== Escherichia coli yhbW, Luciferase-like monooxygenase ==

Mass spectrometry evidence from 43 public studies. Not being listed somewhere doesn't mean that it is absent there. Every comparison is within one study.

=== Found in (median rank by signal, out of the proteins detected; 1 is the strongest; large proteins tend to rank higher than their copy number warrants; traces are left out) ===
  cultured cells (Escherichia coli with Piromyces finnis) — #530 of 1600 (1 study)
  cultured cells (Escherichia coli with Escherichia phage hildybeyeler) — #1100 of 2400 (1 study)
  biofilm — #1000 of 2100 (2 studies, 960 to 1100)
  cultured cells (Escherichia coli with Escherichia virus T7) — #1200 of 2700 (1 study)
  cultured cells — #1100 of 1900 (34 studies, middle half 780 to 1200)

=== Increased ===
  dnaKJ and lon deletion vs wild type, in Escherichia coli MG1655 cells grown in LB: 3x (n=2)
  periplasmic hGH production (Hbp signal peptide) vs empty vector, in Escherichia coli W3110 Δrha cells carrying a rhamnose-inducible expression vector, grown in LB: quantified only in Hbp-hGH (n=3)
  fur ryhB double deletion vs wild type, aerobic growth, in uropathogenic Escherichia coli CFT073 cells grown in MOPS glucose minimal medium: 1.8x (n=3)
  aerobic vs anaerobic growth, wild type, in uropathogenic Escherichia coli CFT073 cells grown in MOPS glucose minimal medium: 1.9x (n=3)
  aerobic vs anaerobic growth, wild type, in Escherichia coli K-12 MG1655 cells grown in MOPS glucose minimal medium: 4.5x (n=3)
  nitroxoline-resistant mutant M1 vs wild type, in Escherichia coli ATCC 25922 grown to early stationary phase in Mueller-Hinton broth: 11x (n=4)
  nitroxoline-resistant mutant M7 vs wild type, in Escherichia coli ATCC 25922 grown to early stationary phase in Mueller-Hinton broth: 11x (n=4)
  nitroxoline-resistant mutant M10 vs wild type, in Escherichia coli ATCC 25922 grown to early stationary phase in Mueller-Hinton broth: 19x (n=4)
  lon E240K suppressor vs rnpA49 parent, both at 30 C, in Escherichia coli K-12 MG1655 cultures: 2.1x (n=2)
  2,2'-dipyridyl (iron chelation) vs no chelator, in tusA deletion, in Escherichia coli BW25113 cells grown anaerobically in LB with nitrate: 1.8x (n=3)
  tolC ybjP double deletion vs wild type, exponential phase, in Escherichia coli BW25113 cells grown in Mueller Hinton broth, exponential phase: 3.2x (n=3)
  tolC ybjP double deletion vs wild type, stationary phase, in Escherichia coli BW25113 cells grown in Mueller Hinton broth, stationary phase: 1.8x (n=3)

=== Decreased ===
  90 min outgrowth vs stationary phase (0 min), in Escherichia coli K-12 cells growing in LB: 12x (n=2)
  early stationary phase vs exponential phase, in Escherichia coli K-12 DH5α cells grown in M9LB medium: 1.4x (n=3)
  sdsR deletion vs wild type, in Escherichia coli K-12 MG1655 cells grown in Gutnick minimal medium and nitrogen-starved for 24 h: 1.5x (n=3)
  hfq deletion vs wild type, in Escherichia coli K-12 MG1655 cells grown in Gutnick minimal medium and nitrogen-starved for 24 h: 2.1x (n=3)
  5x rnpA49 amplification vs rnpA49 parent, both at 40 C, in Escherichia coli K-12 MG1655 cultures: 2x (n=2)
  tusA deletion vs wild type, in Escherichia coli BW25113 cells grown anaerobically in LB with nitrate: 2.3x (n=3)
  mnmA deletion vs wild type, in Escherichia coli BW25113 cells grown anaerobically in LB with nitrate: 1.7x (n=3)
  glucose plus casamino acids vs glucose only, wild type, in Escherichia coli BW25113 cells grown in M9 minimal medium: 2.3x (n=3)
  glucose plus casamino acids vs glucose only, argR deletion, in Escherichia coli BW25113 cells grown in M9 minimal medium: 1.8x (n=3)
  glucose plus casamino acids vs glucose only, strain LY177, in Escherichia coli cells grown in M9 minimal medium: 1.9x (n=3)
  Resc4 expression vs natural metC expression, in soluble fraction of E. coli delta metC cells grown in minimal medium to stationary phase: 1.5x (n=3)

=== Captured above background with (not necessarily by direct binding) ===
  Resc4 pull-down vs column without bait, in soluble lysate of Escherichia coli on Ni-NTA columns: 4x (n=2)
  DXPS pull-down vs blank control, in pull-downs from Escherichia coli MG1655 lysate with His-tag immobilized DXPS: 2.6x (n=3, technical repeats)
  DXPS-ABP 1 adduct pull-down vs biotin control, in pull-downs from Escherichia coli MG1655 lysate with immobilized DXPS-ABP 1 adducts: 2.8x (n=3, technical repeats)